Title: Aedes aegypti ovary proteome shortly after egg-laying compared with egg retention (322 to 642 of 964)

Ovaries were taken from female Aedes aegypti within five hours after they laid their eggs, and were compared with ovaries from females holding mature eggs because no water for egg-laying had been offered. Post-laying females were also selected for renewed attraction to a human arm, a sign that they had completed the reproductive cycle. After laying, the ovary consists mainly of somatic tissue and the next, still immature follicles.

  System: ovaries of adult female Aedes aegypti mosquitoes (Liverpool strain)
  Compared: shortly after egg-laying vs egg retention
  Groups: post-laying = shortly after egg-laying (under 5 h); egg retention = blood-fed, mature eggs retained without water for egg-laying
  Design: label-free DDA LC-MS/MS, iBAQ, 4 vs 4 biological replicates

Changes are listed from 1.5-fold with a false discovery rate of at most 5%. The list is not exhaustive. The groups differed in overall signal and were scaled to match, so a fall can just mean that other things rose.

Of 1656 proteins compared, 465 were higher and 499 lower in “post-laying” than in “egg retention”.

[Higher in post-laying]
splicing factor 3B subunit 3 isoform X1 (XP_021695623.1): 7.9-fold, 4/4 agree; myosin heavy chain, muscle (XP_021702576.1): 7.9-fold, 4/4 agree; filamin-A isoform X7 (XP_021713215.1): 7.9-fold, 4/4 agree; DNA topoisomerase 2 (XP_001656142.2): 7.8-fold, 4/4 agree; rRNA 2-O-methyltransferase fibrillarin (XP_001654398.2): 7.8-fold, 4/4 agree; non-specific lipid-transfer protein (XP_001662127.2): 7.8-fold, 4/4 agree; alpha-actinin, sarcomeric isoform X1 (XP_021708473.1): 7.8-fold, 4/4 agree; vinculin (XP_001651548.1): 7.7-fold, 4/4 agree; interferon-inducible double-stranded RNA-dependent protein kinase activator A homolog isoform X1 (XP_021701497.1): 7.6-fold, 4/4 agree; plastin-1 isoform X1 (XP_021713405.1): 7.6-fold, 4/4 agree; DNA polymerase V (XP_001648288.1): 7.6-fold, 4/4 agree; 2-amino-3-ketobutyrate coenzyme A ligase, mitochondrial (XP_001662406.22-amino-3-ketobutyratecoen): 7.6-fold, 4/4 agree; bifunctional 3-phosphoadenosine 5-phosphosulfate synthase isoform X2 (XP_021705883.1): 7.6-fold, 4/4 agree; oxygen-dependent coproporphyrinogen-III oxidase (XP_001663577.1): 7.5-fold, 4/4 agree; annexin B10 (XP_001650850.1): 7.5-fold, 4/4 agree; MMS19 nucleotide excision repair protein homolog isoform X2 (XP_001656411.1): 7.4-fold, 4/4 agree; cytochrome c oxidase subunit II (mitochondrion) (YP_009389262.1): 7.3-fold, 4/4 agree.
collagen alpha-1(IV) chain (XP_021701997.1): 7.3-fold, 4/4 agree; fibulin-2 isoform X2 (XP_021709534.1): 7.2-fold, 4/4 agree; myosin regulatory light chain 2 (XP_001655578.1): 7.2-fold, 4/4 agree; myosin regulatory light chain sqh isoform X2 (XP_021694129.1): 7.2-fold, 4/4 agree; signal recognition particle subunit SRP68 (XP_001660604.1): 7.1-fold, 4/4 agree; ATP synthase subunit O, mitochondrial (XP_001655005.1): 7-fold, 4/4 agree; AP-1 complex subunit beta-1 isoform X4 (XP_001661831.1): 7-fold, 4/4 agree; tRNA-splicing ligase RtcB homolog (XP_001656701.1): 6.9-fold, 4/4 agree; high mobility group protein DSP1 (XP_021694843.1): 6.9-fold, 4/4 agree; 2-oxoglutarate dehydrogenase, mitochondrial isoform X3 (XP_021697105.12-oxoglutaratedehydrogenas): 6.8-fold, 4/4 agree; sorbitol dehydrogenase-like (XP_021712090.1): 6.8-fold, 4/4 agree; transportin-1 (XP_001652811.1): 6.7-fold, 4/4 agree; coronin-6 isoform X2 (XP_021699489.1): 6.7-fold, 4/4 agree; serine/arginine-rich splicing factor 2 (XP_021702918.1): 6.7-fold, 4/4 agree; proteoglycan 4-like (XP_021700108.1): 6.6-fold, 4/4 agree; serine-arginine protein 55 isoform X2 (XP_021693640.1): 6.6-fold, 4/4 agree; protein mago nashi (XP_001655409.1): 6.6-fold, 4/4 agree.
survival motor neuron protein (XP_001659432.1): 6.5-fold, 4/4 agree; uncharacterized protein LOC5577042 isoform X2 (XP_021694832.1): 6.5-fold, 4/4 agree; alpha-soluble NSF attachment protein (XP_001661903.1): 6.5-fold, 4/4 agree; four and a half LIM domains protein 2 isoform X2 (XP_001654345.1): 6.5-fold, 4/4 agree; host cell factor isoform X2 (XP_021706289.1): 6.4-fold, 4/4 agree; uncharacterized protein LOC5574528 (XP_001655180.1): 6.4-fold, 4/4 agree; igLON family member 5 isoform X3 (XP_021708452.1): 6.4-fold, 4/4 agree; small nuclear ribonucleoprotein F (XP_021713184.1): 6.4-fold, 4/4 agree; protein transport protein Sec23A isoform X2 (XP_001652783.1): 6.3-fold, 4/4 agree; uncharacterized protein LOC5572971 (XP_021705648.1): 6.3-fold, 4/4 agree; nidogen-2 (XP_001658264.2): 6.2-fold, 4/4 agree; dynamin isoform X3 (XP_021708052.1): 6.2-fold, 4/4 agree; SAP domain-containing ribonucleoprotein (XP_001654078.2): 6.2-fold, 4/4 agree; histone H1A, sperm-like (XP_021712928.1): 6.2-fold, 4/4 agree; uncharacterized protein LOC110676505 (XP_021700286.1): 6.1-fold, 4/4 agree; succinate--CoA ligase (XP_001661866.1): 6.1-fold, 4/4 agree; DNA-directed RNA polymerase II 16 kDa polypeptide (XP_001652151.1): 6-fold, 4/4 agree.
nuclear pore complex protein Nup153 isoform X3 (XP_021699170.1): 6-fold, 3/3 agree; NADH dehydrogenase [ubiquinone] iron-sulfur protein 4, mitochondrial (XP_001663929.2): 6-fold, 4/4 agree; collagen alpha-1(IV) chain (XP_021701996.1): 5.9-fold, 4/4 agree; probable U2 small nuclear ribonucleoprotein A isoform X2 (XP_001662788.1): 5.9-fold, 4/4 agree; clathrin heavy chain isoform X2 (XP_021710116.1): 5.9-fold, 4/4 agree; lysosomal aspartic protease (XP_001657556.2): 5.9-fold, 4/4 agree; lymphokine-activated killer T-cell-originated protein kinase (XP_021694229.1): 5.9-fold, 4/4 agree; caspase (XP_021704883.1): 5.8-fold, 4/4 agree; UDP-glucuronosyltransferase isoform X1 (XP_021696237.1): 5.8-fold, 4/4 agree; uncharacterized protein LOC5564404 isoform X2 (XP_001648737.2): 5.8-fold, 4/4 agree; zinc-type alcohol dehydrogenase-like protein C1773.06c isoform X1 (XP_021702288.1): 5.7-fold, 4/4 agree; uncharacterized protein LOC5569145 (XP_021699736.1): 5.7-fold, 4/4 agree; glutathione S-transferase isoform X3 (XP_021711350.1): 5.5-fold, 4/4 agree; actin-related protein 2/3 complex subunit 1A (XP_001658440.2): 5.5-fold, 4/4 agree; protein transport protein Sec24C (XP_001650130.2): 5.5-fold, 4/4 agree; microtubule-associated protein futsch isoform X1 (XP_021700501.1): 5.4-fold, 4/4 agree; ABC transporter F family member 4 (XP_011493091.2): 5.4-fold, 4/4 agree.
maternal protein tudor (XP_021703870.1): 5.4-fold, 4/4 agree; fasciclin-3 isoform X2 (XP_021709293.1): 5.4-fold, 4/4 agree; uncharacterized protein LOC110680422 (XP_021711912.1): 5.3-fold, 4/4 agree; pre-mRNA-processing factor 19 (XP_001650919.1): 5.3-fold, 4/4 agree; ATP-dependent RNA helicase DBP2 (XP_001653435.1): 5.3-fold, 4/4 agree; ABC transporter F family member 4 isoform X1 (XP_021696852.1): 5.2-fold, 4/4 agree; small nuclear ribonucleoprotein Sm D3 (XP_001661657.1): 5.2-fold, 4/4 agree; uncharacterized protein LOC5574703 isoform X3 (XP_021697232.1): 5.2-fold, 3/3 agree; DNA-binding protein SMUBP-2 (XP_001651893.2): 5.2-fold, 3/3 agree; uncharacterized protein LOC5569484 (XP_001658569.2): 5.2-fold, 4/4 agree; UDP-glucose 4-epimerase (XP_001652750.1): 5.2-fold, 4/4 agree; succinate--CoA ligase (XP_011493355.1): 5.2-fold, 4/4 agree; cytochrome c oxidase subunit 6A2, mitochondrial (XP_001656628.1): 5.2-fold, 4/4 agree; chromobox protein homolog 1 (XP_021706118.1): 5.2-fold, 4/4 agree; NADH dehydrogenase [ubiquinone] 1 subunit C2 (XP_001651717.1): 5.1-fold, 4/4 agree; protein aubergine (XP_001663870.2): 5.1-fold, 4/4 agree; uncharacterized protein LOC5580264 isoform X2 (XP_021711481.1): 5-fold, 4/4 agree.
eukaryotic translation initiation factor 5B isoform X1 (XP_021698823.1): 5-fold, 4/4 agree; chitooligosaccharidolytic beta-N-acetylglucosaminidase isoform X2 (XP_021696980.1): 5-fold, 4/4 agree; uncharacterized protein LOC5572075 (XP_001653843.1): 5-fold, 4/4 agree; uncharacterized protein ZK1073.1 isoform X5 (XP_021704224.1): 5-fold, 4/4 agree; cleavage and polyadenylation specificity factor subunit 5 (XP_001653167.1): 5-fold, 4/4 agree; probable pseudouridine-5-phosphatase isoform X1 (XP_021709147.1): 5-fold, 4/4 agree; EH domain-containing protein 3 isoform X2 (XP_001654538.1): 5-fold, 4/4 agree; bis(5-nucleosyl)-tetraphosphatase [asymmetrical] (XP_001654994.2): 5-fold, 4/4 agree; calpain-A isoform X9 (XP_021708593.1): 4.9-fold, 4/4 agree; protein aubergine isoform X2 (XP_001663409.1): 4.9-fold, 4/4 agree; coiled-coil domain-containing protein 6 (XP_001653153.1): 4.9-fold, 4/4 agree; putative nuclease HARBI1 (XP_021703681.1): 4.9-fold, 3/3 agree; NADH-ubiquinone oxidoreductase subunit 8 (XP_021707104.1): 4.7-fold, 4/4 agree; 3-hydroxyisobutyryl-CoA hydrolase, mitochondrial-like (XP_021711993.13-hydroxyisobutyryl-CoAhyd): 4.7-fold, 4/4 agree; BTB/POZ domain-containing protein KCTD12 (XP_021698478.1): 4.7-fold, 4/4 agree; dihydropyrimidine dehydrogenase (XP_021694038.1): 4.6-fold, 4/4 agree; CD2-associated protein (XP_021713139.1): 4.6-fold, 3/3 agree.
phosphatidate phosphatase LPIN3 (XP_021695358.1): 4.5-fold, 4/4 agree; cytochrome c oxidase subunit 4 isoform 1, mitochondrial (XP_021701510.1): 4.5-fold, 4/4 agree; CDGSH iron-sulfur domain-containing protein 3, mitochondrial (XP_001648564.1): 4.5-fold, 4/4 agree; DNA damage-binding protein 1 (XP_001655231.2): 4.5-fold, 4/4 agree; vacuolar protein sorting-associated protein 35 isoform X3 (XP_021696034.1): 4.5-fold, 4/4 agree; vigilin (XP_021696449.1): 4.4-fold, 4/4 agree; ribosome maturation protein SBDS (XP_001652129.1): 4.4-fold, 4/4 agree; sulfotransferase 1 family member D1 (XP_001659587.1): 4.4-fold, 4/4 agree; coatomer subunit zeta-1 isoform X2 (XP_011493703.1): 4.4-fold, 4/4 agree; hsp70-binding protein 1 isoform X2 (XP_001660392.2): 4.4-fold, 4/4 agree; myosin heavy chain 95F isoform X2 (XP_021700093.1): 4.4-fold, 4/4 agree; protein rigor mortis (XP_021701093.1): 4.4-fold, 4/4 agree; fumarylacetoacetate hydrolase domain-containing protein 2A isoform X2 (XP_021706802.1): 4.4-fold, 4/4 agree; coatomer subunit alpha (XP_001663309.2): 4.3-fold, 4/4 agree; glucose-6-phosphate 1-dehydrogenase isoform X1 (XP_021704708.1): 4.3-fold, 4/4 agree; nuclear pore complex protein Nup205 (XP_021713334.1): 4.3-fold, 4/4 agree; la protein homolog (XP_001657165.1): 4.3-fold, 4/4 agree.
H/ACA ribonucleoprotein complex subunit 2-like protein (XP_001656828.1): 4.3-fold, 4/4 agree; uncharacterized protein LOC5579199 (XP_021705121.1): 4.3-fold, 4/4 agree; protein DDI1 homolog 2 isoform X1 (XP_021708965.1): 4.3-fold, 4/4 agree; DEAD-box helicase Dbp80 (XP_021713033.1): 4.2-fold, 4/4 agree; probable Ufm1-specific protease 1 (XP_021699698.1): 4.2-fold, 4/4 agree; inosine-5-monophosphate dehydrogenase (XP_001653775.1): 4.2-fold, 4/4 agree; calcyphosin-like protein isoform X2 (XP_021695780.1): 4.2-fold, 4/4 agree; cytoplasmic phosphatidylinositol transfer protein 1-like (XP_021712682.1): 4.2-fold, 3/3 agree; ATP-dependent RNA helicase DDX42 (XP_001653010.1): 4.1-fold, 3/3 agree; troponin C (XP_001650660.1): 4.1-fold, 4/4 agree; tumor susceptibility gene 101 protein isoform X1 (XP_001656115.2): 4.1-fold, 4/4 agree; xanthine dehydrogenase (XP_001662131.2): 4-fold, 4/4 agree; uncharacterized protein LOC5579259 (XP_021700506.1): 4-fold, 4/4 agree; coatomer subunit gamma (XP_021703192.1): 4-fold, 4/4 agree; nucleosome assembly protein 1-like 4 (XP_001651087.1): 4-fold, 4/4 agree; uncharacterized protein LOC5579115 (XP_001657314.2): 4-fold, 4/4 agree; uncharacterized protein LOC5564265 isoform X2 (XP_021708096.1): 3.9-fold, 4/4 agree.
uncharacterized protein LOC5578926 (XP_001657212.1): 3.9-fold, 4/4 agree; inorganic pyrophosphatase isoform X1 (XP_001656515.2): 3.9-fold, 4/4 agree; COP9 signalosome complex subunit 5 (XP_001649479.2): 3.9-fold, 4/4 agree; leupaxin isoform X5 (XP_021702270.1): 3.9-fold, 4/4 agree; dynactin subunit 2 (XP_021706163.1): 3.8-fold, 4/4 agree; muscle LIM protein Mlp84B isoform X1 (XP_021706262.1): 3.8-fold, 4/4 agree; mitogen-activated protein kinase 14B isoform X1 (XP_021709976.1): 3.8-fold, 4/4 agree; protein mahjong isoform X5 (XP_021708374.1): 3.8-fold, 4/4 agree; tenascin isoform X3 (XP_001649810.2): 3.8-fold, 4/4 agree; probable prefoldin subunit 5 (XP_001656531.1): 3.8-fold, 4/4 agree; talin-2 isoform X3 (XP_021696485.1): 3.7-fold, 4/4 agree; glucosamine-6-phosphate isomerase (XP_021703326.1): 3.7-fold, 4/4 agree; exportin-1 (XP_021700629.1): 3.7-fold, 4/4 agree; uncharacterized protein LOC5576917 (XP_001663014.2): 3.7-fold, 4/4 agree; probable ATP-dependent RNA helicase spindle-E (XP_001663402.2): 3.6-fold, 4/4 agree; ATP-dependent RNA helicase vasa (XP_021700879.1): 3.6-fold, 4/4 agree; actin-related protein 2/3 complex subunit 5 (XP_021700757.1): 3.6-fold, 4/4 agree.
calumenin (XP_021705470.1): 3.6-fold, 4/4 agree; glucose-6-phosphate 1-epimerase (XP_021701836.1): 3.6-fold, 4/4 agree; coatomer subunit beta isoform X2 (XP_001657383.2): 3.6-fold, 4/4 agree; probable aminoacyl tRNA synthase complex-interacting multifunctional protein 2 isoform X3 (XP_021697070.1): 3.6-fold, 4/4 agree; cAMP-dependent protein kinase type I regulatory subunit isoform X3 (XP_021696107.1): 3.6-fold, 4/4 agree; succinate dehydrogenase [ubiquinone] flavoprotein subunit, mitochondrial (XP_021710180.1): 3.6-fold, 4/4 agree; pantothenate kinase 4 isoform X2 (XP_001652140.1): 3.6-fold, 3/3 agree.

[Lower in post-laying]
huntingtin-interacting protein K (XP_021693719.1): 7.2-fold, 4/4 agree; zinc finger protein 706 (XP_001652874.1): 7.2-fold, 4/4 agree; trafficking protein particle complex subunit 4 (XP_021702147.1): 7.1-fold, 2/2 agree; cAMP-regulated phosphoprotein 19 isoform X1 (XP_001652852.1): 7.1-fold, 4/4 agree; protein singed isoform X3 (XP_021704547.1): 7-fold, 4/4 agree; venom protease (XP_001652075.2): 6.9-fold, 4/4 agree; partner of Y14 and mago (XP_001656113.1): 6.9-fold, 4/4 agree; deoxyuridine 5-triphosphate nucleotidohydrolase (XP_001662757.1): 6.9-fold, 4/4 agree; microsomal triglyceride transfer protein large subunit isoform X2 (XP_021701796.1): 6.9-fold, 3/3 agree; uncharacterized protein C14orf119 (XP_021693922.1): 6.9-fold, 4/4 agree; tryptase (XP_001655729.2): 6.9-fold, 4/4 agree; 2-(3-amino-3-carboxypropyl)histidine synthase subunit 2 (XP_001650896.22-(3-amino-3-carboxypropyl): 6.8-fold, 4/4 agree; uncharacterized protein LOC5570230 (XP_001659009.1): 6.6-fold, 4/4 agree; J domain-containing protein (XP_001658089.1): 6.5-fold, 4/4 agree; 39S ribosomal protein L52, mitochondrial (XP_021699960.1): 6.5-fold, 4/4 agree; serine/threonine-protein phosphatase 2B catalytic subunit 3 (XP_021707011.1): 6.4-fold, 4/4 agree; twinfilin (XP_001650844.2): 6.3-fold, 3/3 agree; GTP-binding protein Rheb homolog (XP_021711486.1): 6.3-fold, 4/4 agree; nuclear protein 1 (XP_021711870.1): 6.2-fold, 4/4 agree; heat shock 70 kDa protein cognate 3 (XP_021711733.1): 6.2-fold, 4/4 agree; glutathione S-transferase 1 isoform X2 (XP_011493352.2): 6.2-fold, 4/4 agree; dual specificity mitogen-activated protein kinase kinase 4 (XP_001662902.1): 6.1-fold, 3/3 agree; uncharacterized protein LOC5576943 isoform X1 (XP_021696682.1): 6.1-fold, 4/4 agree; mesencephalic astrocyte-derived neurotrophic factor homolog (XP_001652674.1): 6-fold, 4/4 agree; tryptase (XP_021706472.1): 6-fold, 4/4 agree; apolipoprotein D (XP_001660225.2): 6-fold, 4/4 agree; leukocyte elastase inhibitor (XP_021706105.1): 5.9-fold, 3/3 agree.
regucalcin isoform X3 (XP_021711598.1): 5.8-fold, 4/4 agree; serine protease easter (XP_001652077.1): 5.8-fold, 4/4 agree; malate dehydrogenase, cytoplasmic isoform X2 (XP_021704013.1): 5.8-fold, 4/4 agree; cullin-2 (XP_001652340.2): 5.8-fold, 4/4 agree; 27 kDa hemolymph protein (XP_001659257.1): 5.8-fold, 4/4 agree; serine/threonine-protein phosphatase 4 regulatory subunit 1 isoform X2 (XP_021697581.1): 5.7-fold, 4/4 agree; glutamyl aminopeptidase isoform X1 (XP_021693429.1): 5.6-fold, 4/4 agree; DNA polymerase delta small subunit isoform X2 (XP_001658442.1): 5.5-fold, 2/2 agree; adenosine deaminase 2 (XP_001651236.2): 5.5-fold, 4/4 agree; LDLR chaperone boca (XP_001660887.1): 5.5-fold, 4/4 agree; peroxiredoxin-6 (XP_001653657.3): 5.5-fold, 4/4 agree; probable phospholipid hydroperoxide glutathione peroxidase isoform X3 (XP_001662239.2): 5.4-fold, 4/4 agree; acyl-CoA-binding protein (XP_021694733.1): 5.3-fold, 4/4 agree; ubiquitin carboxyl-terminal hydrolase 64E isoform X2 (XP_021699100.1): 5.3-fold, 4/4 agree; YLP motif-containing protein 1 isoform X2 (XP_021705353.1): 5.3-fold, 4/4 agree; protein stunted (XP_001648383.1): 5.3-fold, 4/4 agree; digestive cysteine proteinase 1 isoform X2 (XP_021710783.1): 5.3-fold, 4/4 agree; ubiquitin thioesterase OTU1 (XP_001657253.1): 5.3-fold, 4/4 agree; general transcriptional corepressor trfA isoform X1 (XP_001662584.2): 5.3-fold, 2/2 agree; mucin-17 (XP_021708360.1): 5.2-fold, 4/4 agree; probable prefoldin subunit 2 (XP_001656123.2): 5.2-fold, 4/4 agree; cullin-5 (XP_021705036.1): 5.2-fold, 2/2 agree; superoxide dismutase (XP_021699793.1): 5.2-fold, 4/4 agree; synaptic vesicle membrane protein VAT-1 homolog-like (XP_021698213.1): 5.2-fold, 4/4 agree; S-phase kinase-associated protein 1 (XP_001653701.1): 5.2-fold, 4/4 agree; glycine cleavage system H protein, mitochondrial (XP_021697917.1): 5.2-fold, 4/4 agree; probable rRNA-processing protein EBP2 homolog (XP_021696269.1): 5.2-fold, 4/4 agree.
uncharacterized protein LOC110677777 (XP_021704867.1): 5.2-fold, 4/4 agree; uncharacterized protein LOC5570040 (XP_001658930.1): 5.1-fold, 4/4 agree; U6 snRNA-associated Sm-like protein LSm1 (XP_001656966.1): 5.1-fold, 4/4 agree; uncharacterized protein LOC5566608 (XP_001651005.2): 5-fold, 4/4 agree; cytochrome b5-like isoform X2 (XP_021707131.1): 4.9-fold, 4/4 agree; low molecular weight phosphotyrosine protein phosphatase 1 (XP_001656483.2): 4.9-fold, 4/4 agree; density-regulated protein homolog (XP_021695482.1): 4.9-fold, 2/2 agree; glucosidase 2 subunit beta (XP_001662536.1): 4.9-fold, 4/4 agree; serine protease inhibitor 42Dd isoform X7 (XP_001658644.1): 4.9-fold, 3/3 agree; glycerol kinase (XP_021697746.1): 4.8-fold, 4/4 agree; elongin-B (XP_021693061.1): 4.7-fold, 4/4 agree; uncharacterized protein LOC5570039 isoform X2 (XP_001658929.1): 4.7-fold, 4/4 agree; protein cup isoform X2 (XP_001661956.1): 4.7-fold, 4/4 agree; protein ovarian tumor locus isoform X2 (XP_021707393.1): 4.6-fold, 4/4 agree; glycogen debranching enzyme isoform X1 (XP_001660447.1): 4.6-fold, 4/4 agree; rutC family protein UK114 (XP_001650394.1): 4.5-fold, 4/4 agree; mitochondrial import inner membrane translocase subunit Tim9 (XP_001655468.1): 4.5-fold, 4/4 agree; probable fatty acid-binding protein (XP_001657349.1): 4.5-fold, 4/4 agree; isocitrate dehydrogenase (XP_001650675.1): 4.5-fold, 4/4 agree; protein FAM192A (XP_021709522.1): 4.4-fold, 3/3 agree; eukaryotic translation initiation factor eIF1 (XP_001661080.1): 4.4-fold, 4/4 agree; UTP--glucose-1-phosphate uridylyltransferase isoform X3 (XP_021709650.1): 4.4-fold, 4/4 agree; ketimine reductase mu-crystallin (XP_001664232.2): 4.4-fold, 4/4 agree; ribosomal protein S6 kinase beta-2 isoform X5 (XP_021696567.1): 4.4-fold, 4/4 agree; neutral alpha-glucosidase AB (XP_021703756.1): 4.4-fold, 4/4 agree; small ubiquitin-related modifier 3 (XP_001650445.1): 4.4-fold, 4/4 agree; mediator of RNA polymerase II transcription subunit 12 isoform X4 (XP_001651516.2): 4.4-fold, 4/4 agree.
RWD domain-containing protein 1 (XP_001658541.1): 4.4-fold, 4/4 agree; CCR4-NOT transcription complex subunit 9 (XP_021706643.1): 4.3-fold, 4/4 agree; ADP-ribosylation factor GTPase-activating protein 1 isoform X2 (XP_021698008.1): 4.3-fold, 2/2 agree; melanization protease 1 (XP_001657945.2): 4.3-fold, 4/4 agree; programmed cell death protein 5 (XP_001652052.1): 4.3-fold, 4/4 agree; proliferating cell nuclear antigen (XP_001662644.1): 4.2-fold, 4/4 agree; peroxisomal multifunctional enzyme type 2 isoform X1 (XP_021700315.1): 4.1-fold, 4/4 agree; importin-9 isoform X2 (XP_001649140.1): 4.1-fold, 4/4 agree; thioredoxin domain-containing protein 17 (XP_001664307.1): 4.1-fold, 4/4 agree; UPF0587 protein GA18326 (XP_001651292.1): 4.1-fold, 4/4 agree; protein CutA homolog isoform X2 (XP_021698410.1): 4.1-fold, 4/4 agree; glutamyl aminopeptidase (XP_021706992.1): 4-fold, 4/4 agree; aspartate aminotransferase, cytoplasmic (XP_001662725.1): 4-fold, 4/4 agree; guanylate kinase isoform X3 (XP_021708767.1): 4-fold, 4/4 agree; nuclear transcription factor Y subunit beta isoform X7 (XP_021693754.1): 4-fold, 4/4 agree; NADH dehydrogenase [ubiquinone] 1 beta subcomplex subunit 10 (XP_001654150.1): 4-fold, 4/4 agree; uncharacterized protein LOC23687553 (XP_011493157.1): 3.9-fold, 4/4 agree; cytosolic non-specific dipeptidase (XP_001653563.1): 3.9-fold, 4/4 agree; DET1- and DDB1-associated protein 1 (XP_001662161.1): 3.9-fold, 4/4 agree; mitochondrial import inner membrane translocase subunit Tim13 (XP_001658948.1): 3.9-fold, 4/4 agree; G kinase-anchoring protein 1-A (XP_001660455.1): 3.9-fold, 3/3 agree; glutamine synthetase 2 cytoplasmic isoform X3 (XP_021713023.1): 3.9-fold, 4/4 agree; puromycin-sensitive aminopeptidase isoform X1 (XP_021698654.1): 3.9-fold, 4/4 agree; UBX domain-containing protein 7 (XP_021702533.1): 3.9-fold, 2/2 agree; uncharacterized protein LOC110678128 (XP_021706424.1): 3.8-fold, 2/2 agree; uncharacterized protein LOC5572523 (XP_001660462.1): 3.8-fold, 3/3 agree; IST1 homolog isoform X1 (XP_001653151.2): 3.8-fold, 4/4 agree.
ruvB-like helicase 2 (XP_001654452.1): 3.8-fold, 4/4 agree; 40S ribosomal protein S12 (XP_021704310.1): 3.8-fold, 4/4 agree; transferrin (XP_001647719.2): 3.8-fold, 4/4 agree; ras GTPase-activating protein-binding protein 1 isoform X1 (XP_001651045.1): 3.8-fold, 4/4 agree; transcription factor BTF3 homolog 4 (XP_001662369.1): 3.8-fold, 4/4 agree; adenosine kinase (XP_001652432.2): 3.8-fold, 4/4 agree; ubiquitin-conjugating enzyme E2-22 kDa (XP_001648569.1): 3.7-fold, 4/4 agree; cytochrome c oxidase subunit 6B1 isoform X2 (XP_001653504.1): 3.7-fold, 4/4 agree; ethanolamine-phosphate cytidylyltransferase isoform X4 (XP_021702555.1): 3.7-fold, 4/4 agree; thioredoxin-2 (XP_001654878.1): 3.6-fold, 4/4 agree; protein D3 (XP_021713234.1): 3.6-fold, 4/4 agree; eukaryotic translation initiation factor 4 gamma 3 (XP_021702797.1): 3.6-fold, 4/4 agree; ATP-dependent (S)-NAD(P)H-hydrate dehydratase (XP_001649762.2): 3.6-fold, 4/4 agree; protein D2 (XP_001658443.1): 3.6-fold, 4/4 agree; lactoylglutathione lyase isoform X2 (XP_021707109.1): 3.5-fold, 4/4 agree; geminin isoform X3 (XP_011493513.2): 3.5-fold, 4/4 agree; 37 kDa salivary gland allergen Aed a 2-like (XP_001659374.1): 3.5-fold, 4/4 agree; ubiquitin carboxyl-terminal hydrolase (XP_001663268.1): 3.5-fold, 4/4 agree; aldose reductase (XP_001648458.1): 3.5-fold, 4/4 agree; mitochondrial import receptor subunit TOM7 homolog (XP_001660268.1): 3.5-fold, 4/4 agree; adenylate kinase isoenzyme 6 homolog (XP_021694849.1): 3.5-fold, 3/3 agree; aldose reductase isoform X1 (XP_001648461.1): 3.5-fold, 4/4 agree; glyoxylate reductase/hydroxypyruvate reductase isoform X2 (XP_021701382.1): 3.5-fold, 4/4 agree; NSFL1 cofactor p47 (XP_021698549.1): 3.4-fold, 4/4 agree; fructose-bisphosphate aldolase isoform X1 (XP_001651423.1): 3.4-fold, 4/4 agree; ubiquitin-60S ribosomal protein L40 (XP_001652028.1): 3.4-fold, 4/4 agree; inositol-3-phosphate synthase (XP_001655998.2): 3.3-fold, 2/2 agree.
DNA-directed RNA polymerase II subunit RPB7 (XP_001656728.1): 3.3-fold, 2/2 agree; uncharacterized protein LOC5576103 (XP_001662448.1): 3.3-fold, 4/4 agree; lysosomal alpha-mannosidase (XP_001651410.1): 3.3-fold, 4/4 agree; translation machinery-associated protein 7 homolog (XP_011493391.1): 3.3-fold, 4/4 agree; protein LSM14 homolog B isoform X2 (XP_001662014.1): 3.3-fold, 4/4 agree; CDGSH iron-sulfur domain-containing protein 2 homolog (XP_001648745.1): 3.2-fold, 4/4 agree; heat shock protein 67B2 isoform X3 (XP_021696793.1): 3.2-fold, 4/4 agree; mitotic checkpoint protein BUB3 (XP_001658374.1): 3.2-fold, 3/3 agree; uncharacterized protein LOC110678808 (XP_021707902.1): 3.2-fold, 4/4 agree; eukaryotic translation initiation factor 5A (XP_021711736.1): 3.2-fold, 4/4 agree; transketolase-like protein 2 (XP_001649141.1): 3.2-fold, 4/4 agree; glucose-6-phosphate isomerase (XP_001663180.1): 3.2-fold, 4/4 agree; trans-1,2-dihydrobenzene-1,2-diol dehydrogenase isoform X1 (XP_001655538.2trans-1): 3.2-fold, 4/4 agree; SUMO-conjugating enzyme UBC9-B (XP_021712922.1): 3.2-fold, 4/4 agree; nuclear pore complex protein Nup98-Nup96 (XP_001658483.2): 3.2-fold, 4/4 agree; protein purity of essence (XP_021706331.1): 3.2-fold, 4/4 agree; asparagine synthetase [glutamine-hydrolyzing] 1 (XP_001647586.2): 3.1-fold, 3/3 agree; S-formylglutathione hydrolase (XP_001657864.1): 3.1-fold, 4/4 agree; regulator of microtubule dynamics protein 1 isoform X3 (XP_021705652.1): 3.1-fold, 4/4 agree; 12 kDa FK506-binding protein (XP_011493402.1): 3.1-fold, 4/4 agree; protein seele (XP_001663197.2): 3.1-fold, 4/4 agree; 6-phosphogluconate dehydrogenase, decarboxylating (XP_021706629.16-phosphogluconatedehydrog): 3.1-fold, 4/4 agree; BAG family molecular chaperone regulator 2 isoform X1 (XP_001651924.1): 3.1-fold, 4/4 agree; protein phosphatase 1B isoform X2 (XP_021702826.1): 3.1-fold, 4/4 agree; probable nuclear transport factor 2 isoform X1 (XP_001654039.1): 3-fold, 4/4 agree; 40S ribosomal protein S21-like (XP_021703749.1): 3-fold, 4/4 agree.